**CELE_Y73C8B.3 (AB hydrolase-1 domain-containing protein), Caenorhabditis elegans [Q9N4E2]**

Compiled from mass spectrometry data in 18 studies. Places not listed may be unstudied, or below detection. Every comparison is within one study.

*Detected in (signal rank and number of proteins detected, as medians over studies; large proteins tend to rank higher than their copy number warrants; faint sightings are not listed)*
- whole animal: rank 1600 of 5000 (3 studies, 1500 to 2900)
- young adult: rank 1700 of 5200 (2 studies, 840 to 2600)
- whole body: rank 2200 of 5100 (4 studies, 1700 to 3300)
- whole organism: rank 2000 of 4500 (5 studies, 1600 to 2400)
- intestine: rank 1500 of 2100 (1 study)
- dauer larva: rank 2000 of 3100 (1 study)

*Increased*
- added Sip1 vs no added chaperone, in insoluble fraction of lysate from non-synchronized hsp-17 deletion Caenorhabditis elegans heated at 37 °C: 1.8× (n=4)

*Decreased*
- day 6 vs day 0, wild type, in insoluble protein aggregates from Caenorhabditis elegans: 1.6× (n=3)
- added Hsp17 vs no added chaperone, in soluble fraction of lysate from non-synchronized hsp-17 deletion Caenorhabditis elegans heated at 37 °C: 2.2× (n=4)
- added Sip1 vs no added chaperone, in soluble fraction of lysate from non-synchronized hsp-17 deletion Caenorhabditis elegans heated at 37 °C: 2.9× (n=4)
- day 5 vs day 1 of adulthood, wild type, in whole adult C. elegans worms: 1.7× (n=4)

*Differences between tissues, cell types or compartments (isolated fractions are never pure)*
- gonad vs intestine, single-worm tissue, in Caenorhabditis elegans: quantified only in intestine, 1 worm (n=6)
- gonad vs intestine, tissue pooled from five worms, in Caenorhabditis elegans: quantified only in intestine, 5 worms (n=4)